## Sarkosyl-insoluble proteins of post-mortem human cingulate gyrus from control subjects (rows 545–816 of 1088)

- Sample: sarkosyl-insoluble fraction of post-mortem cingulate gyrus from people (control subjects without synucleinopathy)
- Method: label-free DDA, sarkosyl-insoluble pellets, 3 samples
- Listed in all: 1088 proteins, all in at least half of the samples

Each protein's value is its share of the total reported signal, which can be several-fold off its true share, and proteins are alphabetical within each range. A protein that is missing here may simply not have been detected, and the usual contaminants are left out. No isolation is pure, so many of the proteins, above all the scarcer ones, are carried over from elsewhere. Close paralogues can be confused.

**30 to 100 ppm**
- Alanine--tRNA ligase, cytoplasmic (AARS1) — known location: cytoplasm and nucleus
- Arf-GAP with dual PH domain-containing protein 1 (ADAP1) — known location: nucleus and cytoplasm
- Gamma-adducin (ADD3) — known location: cytoplasm and cytoskeleton
- Alcohol dehydrogenase class-3 (ADH5) — known location: cytoplasm
- 1-acyl-sn-glycerol-3-phosphate acyltransferase gamma (AGPAT3) — known location: endoplasmic reticulum and nucleus
- S-adenosylhomocysteine hydrolase-like protein 1 (AHCYL1) — known location: endoplasmic reticulum and cytoplasm
- Neuroblast differentiation-associated protein AHNAK (AHNAK) — known location: nucleus
- Adenylate kinase isoenzyme 1 (AK1) — known location: cytoplasm
- Aldo-keto reductase family 1 member A1 (AKR1A1) — known location: cytoplasm and cytosol
- Aldo-keto reductase family 1 member B1 (AKR1B1) — known location: cytoplasm
- Succinate-semialdehyde dehydrogenase, mitochondrial (ALDH5A1) — known location: mitochondrion
- AMYS_HUMAN
- Amine oxidase [copper-containing] 3 (AOC3) — known location: cell membrane
- ADP-ribosylation factor-like protein 2 (ARL2) — known location: mitochondrion and cytoplasm
- ADP-ribosylation factor-like protein 6-interacting protein 4 (ARL6IP4)
- Isoaspartyl peptidase/L-asparaginase (ASRGL1) — known location: cytoplasm
- Plasma membrane calcium-transporting ATPase 2 (ATP2B2) — known location: cell membrane and synapse
- ATP synthase F(1) complex subunit delta, mitochondrial (ATP5F1D) — known location: mitochondrion
- ATP synthase peripheral stalk subunit d, mitochondrial (ATP5PD) — known location: mitochondrion
- V-type proton ATPase subunit E 1 (ATP6V1E1) — known location: apical cell membrane and cytoplasmic vesicle
- V-type proton ATPase subunit H (ATP6V1H) — known location: cytoplasmic vesicle and clathrin-coated vesicle membrane
- Complement C3 (C3) — known location: secreted and cell surface
- Calcium-dependent secretion activator 1 (CADPS) — known location: synapse and cytoplasmic vesicle
- Calreticulin (CALR) — known location: endoplasmic reticulum and cytoplasm
- Calcium/calmodulin-dependent protein kinase (CaM kinase) II gamma, isoform CRA_d (CAMK2G)
- Cullin-associated NEDD8-dissociated protein 1 (CAND1) — known location: cytoplasm and nucleus
- Calnexin (CANX) — known location: endoplasmic reticulum and mitochondrion
- F-actin-capping protein subunit beta (CAPZB)
- T-complex protein 1 subunit delta (CCT4) — known location: cytoplasm and melanosome
- T-complex protein 1 subunit epsilon (CCT5)
- T-complex protein 1 subunit eta (CCT7) — known location: cytoplasm
- Tetraspanin (CD81)
- Cyclin-dependent kinase 5 (CDK5) — known location: cytoplasm and nucleus
- Charged multivesicular body protein 6 (CHMP6)
- CB1 cannabinoid receptor-interacting protein 1 (CNRIP1)
- Collagen alpha-1(VI) chain (COL6A1)
- Coactosin-like protein (COTL1) — known location: cytoplasm and cytoskeleton
- Cytochrome c oxidase subunit 4 isoform 1, mitochondrial (COX4I1) — known location: mitochondrion
- Cytochrome c oxidase subunit 5A, mitochondrial (COX5A)
- Cytochrome c oxidase subunit 6C (COX6C) — known location: mitochondrion
- Cystatin-C (CST3) — known location: secreted
- NADH-cytochrome b5 reductase 3 (CYB5R3) — known location: endoplasmic reticulum and mitochondrion
- Cytoplasmic FMR1-interacting protein (CYFIP2)
- CYFIP-related Rac1 interactor B (CYRIB) — known location: membrane and mitochondrion
- GTP-binding protein Di-Ras2 (DIRAS2) — known location: cell membrane
- DLG4 protein (DLG4)
- Dihydrolipoyllysine-residue succinyltransferase component of 2-oxoglutarate dehydrogenase complex, mitochondrial (DLST) — known location: mitochondrion and nucleus
- DnaJ homolog subfamily B member 2 (DNAJB2)
- Elongation factor 1-alpha 2 (EEF1A2) — known location: endoplasmic reticulum
- Elongation factor 2 (EEF2) — known location: cytoplasm and nucleus
- Eukaryotic translation initiation factor 5A (EIF5A)
- S-formylglutathione hydrolase (ESD) — known location: cytoplasm and cytoplasmic vesicle
- Ezrin (EZR) — known location: apical cell membrane and cell projection
- Coagulation factor XIII A chain (F13A1) — known location: cytoplasm and secreted
- Fatty acid synthase (FASN) — known location: cytoplasm and melanosome
- Mitochondrial fission 1 protein (FIS1) — known location: mitochondrion and peroxisome
- Glucose-6-phosphate 1-dehydrogenase (G6PD) — known location: cytoplasm and cytosol
- Glutaminase kidney isoform, mitochondrial (GLS) — known location: mitochondrion and cytoplasm
- Glycolipid transfer protein (GLTP) — known location: cytoplasm
- cDNA FLJ54144, highly similar to Neuronal membrane glycoprotein M6-b (GPM6B)
- Glutathione peroxidase (GPX4)
- Glutathione S-transferase kappa (GSTK1)
- Histone H3.3 (H3-3A) — known location: nucleus and chromosome
- Heat shock protein beta-1 (HSPB1) — known location: cytoplasm and nucleus
- Heat shock protein 105 kDa (HSPH1) — known location: cytoplasm
- vesicle-fusing ATPase (I3L4J1)
- Ras GTPase-activating-like protein IQGAP1 (IQGAP1)
- IQ motif and SEC7 domain-containing protein 1 (IQSEC1) — known location: cytoplasm and nucleus
- Inositol-3-phosphate synthase 1 (ISYNA1) — known location: cytoplasm
- KOW domain-containing protein (J3QQQ9)
- Voltage-gated potassium channel subunit beta-2 (KCNAB2) — known location: cytoplasm and membrane
- Laminin subunit alpha-2 (LAMA2)
- LETM1 domain-containing protein 1 (LETMD1)
- Lysozyme (LYZ)
- S-adenosylmethionine synthase isoform type-2 (MAT2A)
- Ubiquitin carboxyl-terminal hydrolase MINDY-1 (MINDY1)
- cDNA FLJ56329, highly similar to Myosin light polypeptide 6 (MYL6)
- Unconventional myosin-Ic (MYO1C) — known location: cytoplasm and nucleus
- Unconventional myosin-VI (MYO6)
- Gamma-soluble NSF attachment protein (NAPG) — known location: membrane and Golgi
- Neurochondrin (NCDN) — known location: cytoplasm and cytosol
- NADH dehydrogenase [ubiquinone] 1 beta subcomplex subunit 10 (NDUFB10)
- NADH-ubiquinone oxidoreductase 75 kDa subunit, mitochondrial (NDUFS1) — known location: mitochondrion
- NADH dehydrogenase [ubiquinone] iron-sulfur protein 3, mitochondrial (NDUFS3) — known location: mitochondrion
- NADH dehydrogenase [ubiquinone] flavoprotein 1, mitochondrial (NDUFV1)
- Deaminated glutathione amidase (NIT1) — known location: mitochondrion and cytoplasm
- Nucleolar protein 56 (NOP56) — known location: nucleus and nucleolus
- Oligodendrocyte-myelin glycoprotein (OMG) — known location: cell membrane
- Paralemmin-1 (PALM) — known location: cell membrane and cell projection
- Poly(rC)-binding protein 2 (PCBP2)
- Protein disulfide-isomerase A3 (PDIA3) — known location: endoplasmic reticulum and melanosome
- ATP-dependent 6-phosphofructokinase, muscle type (PFKM) — known location: cytoplasm
- 6-phosphogluconate dehydrogenase, decarboxylating (PGD) — known location: cytoplasm
- Phosphoglucomutase-1 (PGM1)
- Prohibitin 1 (PHB1) — known location: mitochondrion and nucleus
- Prohibitin-2 (PHB2)
- Phytanoyl-CoA hydroxylase-interacting protein-like (PHYHIPL)
- PITH domain-containing protein 1 (PITHD1) — known location: cytoplasm
- Phosphoinositide phospholipase C (PLCL1)
- Perilipin-3 (PLIN3) — known location: lipid droplet and endosome membrane
- Protein kinase C beta type (PRKCB) — known location: cytoplasm and nucleus
- Protein kinase C gamma type (PRKCG) — known location: cytoplasm and perinuclear region
- DNA-dependent protein kinase catalytic subunit (PRKDC) — known location: nucleus and nucleolus
- Proteasome subunit beta type-10 (PSMB10) — known location: cytoplasm and nucleus
- Ras-related protein Rap-2b (RAP2B) — known location: recycling endosome membrane
- Receptor expression-enhancing protein 1 (REEP1) — known location: membrane and mitochondrion
- Rho-related GTP-binding protein RhoB (RHOB) — known location: late endosome membrane and cell membrane
- RNA-binding protein RO60 (RO60) — known location: cytoplasm
- Small ribosomal subunit protein uS10 (RPS20) — known location: cytoplasm
- Small ribosomal subunit protein eS25 (RPS25) — known location: cytoplasm
- Small ribosomal subunit protein eS27 (RPS27) — known location: cytoplasm and nucleus
- Reticulon-1 (RTN1) — known location: endoplasmic reticulum and Golgi
- Neuronal-specific septin-3 (SEPT3)
- Septin-9 (SEPTIN9) — known location: cytoplasm and cytoskeleton
- Excitatory amino acid transporter 1 (SLC1A3) — known location: cell membrane
- Electrogenic aspartate/glutamate antiporter SLC25A12, mitochondrial (SLC25A12) — known location: mitochondrion
- U1 small nuclear ribonucleoprotein 70 kDa (SNRNP70) — known location: nucleus and nucleoplasm
- Sorting nexin-1 (SNX1) — known location: endosome membrane and Golgi
- Sorcin (SRI) — known location: cytoplasm and sarcoplasmic reticulum membrane
- Serine/arginine-rich-splicing factor 2 (SRSF2)
- Protein stum homolog (STUM)
- Synaptic vesicle glycoprotein 2B (SV2B) — known location: cytoplasmic vesicle and secretory vesicle
- cDNA FLJ52856, highly similar to Synaptogyrin-1 (SYNGR1)
- Synaptogyrin-3 (SYNGR3) — known location: cytoplasmic vesicle and secretory vesicle
- Synaptojanin-1 (SYNJ1)
- Synaptotagmin-11 (SYT11) — known location: cytoplasmic vesicle membrane and perikaryon
- Transgelin-3 (TAGLN3)
- Tubulin-folding cofactor B (TBCB) — known location: cytoplasm and cytoskeleton
- T-complex protein 1 subunit alpha (TCP1) — known location: cytoplasm and cytosol
- Tenascin (TNC)
- Epididymis luminal protein 189 (TPM3)
- Cytochrome b-c1 complex subunit 2, mitochondrial (UQCRC2) — known location: mitochondrion

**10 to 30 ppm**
- Uncharacterized protein (A0A3B3ITX4)
- ATP-binding cassette sub-family D member 3 (ABCD3) — known location: peroxisome
- Acyl-coenzyme A thioesterase 8 (ACOT8) — known location: peroxisome
- Beta-adducin (ADD2) — known location: cytoplasm and cytoskeleton
- Annexin A1 (ANXA1) — known location: nucleus and cytoplasm
- Annexin A7 (ANXA7)
- AP-1 complex subunit gamma-1 (AP1G1) — known location: Golgi and cytoplasmic vesicle
- Rho GTPase-activating protein 1 (ARHGAP1) — known location: cytoplasm
- ADP-ribosylation factor-like protein 1 (ARL1)
- Actin-related protein 2/3 complex subunit 2 (ARPC2) — known location: cytoplasm and cytoskeleton
- Actin-related protein 2/3 complex subunit 3 (ARPC3)
- Arrestin domain-containing protein 2 (ARRDC2)
- Alpha-tubulin N-acetyltransferase 1 (ATAT1) — known location: cytoplasm and membrane
- Caytaxin (ATCAY) — known location: cell projection and axon
- Bifunctional purine biosynthesis protein ATIC (ATIC) — known location: cytoplasm and cytosol
- Plasma membrane calcium-transporting ATPase 1 (ATP2B1) — known location: cell membrane and basolateral cell membrane
- ATP5MF-PTCD1 readthrough (ATP5MF-PTCD1)
- Phospholipid-transporting ATPase IA (ATP8A1) — known location: cytoplasmic vesicle and secretory vesicle
- Zinc-alpha-2-glycoprotein (AZGP1) — known location: secreted
- BRO1 domain-containing protein BROX (BROX) — known location: nucleus
- Cell adhesion molecule 2 (CADM2) — known location: cell membrane and synapse
- Cell adhesion molecule 3 (CADM3) — known location: cell membrane and cell junction
- Cell adhesion molecule 4 (CADM4) — known location: membrane
- Adenylyl cyclase-associated protein (CAP2)
- T-complex protein 1 subunit beta (CCT2) — known location: cytoplasm
- Charged multivesicular body protein 2a (CHMP2A)
- Charged multivesicular body protein 5 (CHMP5) — known location: cytoplasm and cytosol
- CDGSH iron-sulfur domain-containing protein 1 (CISD1) — known location: mitochondrion
- N-acylneuraminate cytidylyltransferase (CMAS) — known location: nucleus
- Collagen alpha-1(XVIII) chain (COL18A1) — known location: secreted and extracellular space
- Coronin-1A (CORO1A) — known location: cytoplasm and cytoskeleton
- Cystatin-B (CSTB) — known location: cytoplasm and nucleus
- Cathepsin B (CTSB) — known location: lysosome and melanosome
- Cytochrome c1, heme protein, mitochondrial (CYC1) — known location: mitochondrion
- Serine/threonine-protein kinase DCLK1 (DCLK1)
- Dynactin subunit 1 (DCTN1) — known location: cytoplasm and cytoskeleton
- Dynactin subunit 2 (DCTN2) — known location: cytoplasm and cytoskeleton
- Dynamin-2 (DNM2) — known location: cytoplasm and cytoskeleton
- Dual specificity protein phosphatase 3 (DUSP3) — known location: nucleus and cytoplasm
- EF-hand domain-containing protein D2 (EFHD2) — known location: membrane raft
- Neutrophil elastase (ELANE) — known location: cytoplasmic vesicle and phagosome
- Enolase-phosphatase E1 (ENOPH1) — known location: cytoplasm and nucleus
- Ermin (ERMN) — known location: cytoplasm and cytoskeleton
- Exocyst complex component 4 (EXOC4) — known location: midbody and midbody ring
- Fatty acid-binding protein, heart (FABP3) — known location: cytoplasm
- Fatty acid-binding protein 5 (FABP5) — known location: cytoplasm and nucleus
- IgGFc-binding protein (FCGBP) — known location: secreted
- Farnesyl pyrophosphate synthase (FDPS) — known location: cytoplasm
- Flagellum-associated coiled-coil domain-containing protein 1 (FLACC1) — known location: cytoplasm and cytoplasmic granule
- Filamin-C (FLNC) — known location: cytoplasm and membrane
- Fructosamine-3-kinase (FN3K)
- Gamma-aminobutyric acid receptor subunit alpha-1 (GABRA1) — known location: postsynaptic cell membrane and cell membrane
- Gamma-aminobutyric acid receptor subunit beta-2 (GABRB2)
- Gamma-aminobutyric acid receptor subunit gamma-2 (GABRG2)
- Gamma-glutamyl hydrolase (GGH) — known location: secreted and extracellular space
- Glycerol-3-phosphate dehydrogenase [NAD(+)], cytoplasmic (GPD1) — known location: cytoplasm
- Glutathione peroxidase (GPX1)
- Glutathione S-transferase Mu 1 (GSTM1)
- Histone H3-7 (H3-7) — known location: nucleus and chromosome
- Heterogeneous nuclear ribonucleoprotein H3 (HNRNPH3) — known location: nucleus
- Heterogeneous nuclear ribonucleoprotein M (HNRNPM)
- Endoplasmin (HSP90B1) — known location: endoplasmic reticulum and sarcoplasmic reticulum lumen
- Heat shock 70 kDa protein 4L (HSPA4L)
- 10 kDa heat shock protein, mitochondrial (HSPE1) — known location: mitochondrion
- Immunoglobulin heavy variable 3-7 (IGHV3-7) — known location: secreted and cell membrane
- MICOS complex subunit MIC60 (IMMT)
- Inosine-5'-monophosphate dehydrogenase 2 (IMPDH2)
- Integrin beta-1 (ITGB1) — known location: cell membrane and cell projection
- Kinesin heavy chain isoform 5C (KIF5C) — known location: cytoplasm and cytoskeleton
- Lactotransferrin (LTF)
- Putative RNA-binding protein Luc7-like 2 (LUC7L2) — known location: nucleus and nucleoplasm
- Dual specificity mitogen-activated protein kinase kinase 1 (MAP2K1) — known location: cytoplasm and cytoskeleton
- Microtubule-associated protein 6 (MAP6) — known location: cytoplasm and cytoskeleton
- Microtubule-associated protein RP/EB family member 3 (MAPRE3)
- Matrin-3 (MATR3)
- Malignant T-cell-amplified sequence 1 (MCTS1) — known location: cytoplasm
- Midkine (MDK) — known location: secreted
- Malic enzyme (ME3)
- Methyltransferase-like protein 7A (METTL7A)
- Mitofusin-2 (MFN2) — known location: mitochondrion
- Glutathione S-transferase 3, mitochondrial (MGST3) — known location: mitochondrion
- Migration and invasion enhancer 1 (MIEN1) — known location: cytoplasm and cytosol
- Large ribosomal subunit protein uL29m (MRPL47) — known location: mitochondrion
- Small ribosomal subunit protein uS14m (MRPS14) — known location: mitochondrion
- Unconventional myosin-XVIIIa (MYO18A) — known location: Golgi and cytoplasm
- Nck-associated protein 1 (NCKAP1) — known location: cell membrane and cell projection
- Protein NDRG1 (NDRG1) — known location: cytoplasm and cytosol
- NADH dehydrogenase [ubiquinone] 1 alpha subcomplex subunit 10, mitochondrial (NDUFA10) — known location: mitochondrion
- Cytochrome c oxidase subunit NDUFA4 (NDUFA4) — known location: mitochondrion
- NADH dehydrogenase [ubiquinone] iron-sulfur protein 2, mitochondrial (NDUFS2) — known location: mitochondrion
- Nidogen-2 (NID2) — known location: secreted and extracellular space
- Non-POU domain-containing octamer-binding protein (NONO)
- Neuroplastin (NPTN) — known location: cell membrane and postsynaptic density
- 2-oxoglutarate dehydrogenase-like, mitochondrial (OGDHL) — known location: mitochondrion
- Succinyl-CoA:3-ketoacid coenzyme A transferase 1, mitochondrial (OXCT1) — known location: mitochondrion
- Platelet-activating factor acetylhydrolase IB subunit alpha2 (PAFAH1B2) — known location: cytoplasm
- Poly [ADP-ribose] polymerase 1 (PARP1) — known location: chromosome and nucleus
- Poly(rC)-binding protein 1 (PCBP1) — known location: nucleus and cytoplasm
- HCG1985580, isoform CRA_c (PDCD6)
- Membrane-associated progesterone receptor component 1 (PGRMC1) — known location: microsome membrane and smooth endoplasmic reticulum membrane
- Phosphatidylinositol 5-phosphate 4-kinase type-2 alpha (PIP4K2A) — known location: cell membrane and nucleus
- Phosphomevalonate kinase (PMVK) — known location: cytoplasm and cytosol
- Serine/threonine-protein phosphatase 2A 55 kDa regulatory subunit B alpha isoform (PPP2R2A)
- Proline-rich transmembrane protein 2 (PRRT2) — known location: cell membrane and presynaptic cell membrane
- Protein tyrosine phosphatase type IVA 1 (PTP4A1)
- Serine/threonine-protein phosphatase 2A activator (PTPA)
- Ras-related protein Rab-22A (RAB22A) — known location: endosome membrane and cell membrane
- Ras-related protein Rab-3C (RAB3C) — known location: cell membrane
- Ras-related protein Rap-1A (RAP1A) — known location: cell membrane and cytoplasm
- RNA-binding motif protein, X chromosome (RBMX)
- Protein RER1 (RER1)
- 40S ribosomal protein S3 (RPS3)
- Retrotransposon Gag-like protein 8C (RTL8C)
- Protein S100-A9 (S100A9) — known location: secreted and cytoplasm
- Small COPII coat GTPase SAR1A (SAR1A) — known location: endoplasmic reticulum and Golgi
- Lysosome membrane protein 2 (SCARB2)
- Serpin B6 (SERPINB6) — known location: cytoplasm
- Endophilin-A1 (SH3GL2) — known location: cytoplasm and membrane
- Endophilin-B2 (SH3GLB2)
- Superkiller complex protein 3 (SKIC3) — known location: cytoplasm and nucleus
- Solute carrier family 12 (Sodium/potassium/chloride transporters), member 2, isoform CRA_a (SLC12A2)
- Vesicular inhibitory amino acid transporter (SLC32A1) — known location: cytoplasmic vesicle membrane and presynapse
- Electrogenic sodium bicarbonate cotransporter 1 (SLC4A4) — known location: basolateral cell membrane and cell membrane
- Beta-synuclein (SNCB) — known location: cytoplasm
- Small nuclear ribonucleoprotein Sm D2 (SNRPD2) — known location: cytoplasm and cytosol
- Sorting nexin-27 (SNX27)
- Serine/arginine-rich-splicing factor 1 (SRSF1)
- Serine/arginine-rich-splicing factor 3 (SRSF3)
- Syntaxin-binding protein 1 (STXBP1)
- Transgelin (TAGLN) — known location: cytoplasm
- TAR DNA-binding protein 43 (TARDBP)
- Transmembrane protein 33 (TMEM33)
- Toll-interacting protein (TOLLIP) — known location: cytoplasm and endosome
- Mitochondrial import receptor subunit TOM70 (TOMM70) — known location: mitochondrion
- Tubulin polymerization-promoting protein family member 3 (TPPP3) — known location: cytoplasm and cytoskeleton
- Tubulin alpha-1A chain (TUBA1A) — known location: cytoplasm and cytoskeleton
- Tubulin alpha chain (TUBA8)
- Tubulin beta-2B chain (TUBB2B) — known location: cytoplasm and cytoskeleton
- Ubiquitin-conjugating enzyme E2 N (UBE2N) — known location: nucleus and cytoplasm
- X-ray repair cross-complementing protein 6 (XRCC6) — known location: nucleus and chromosome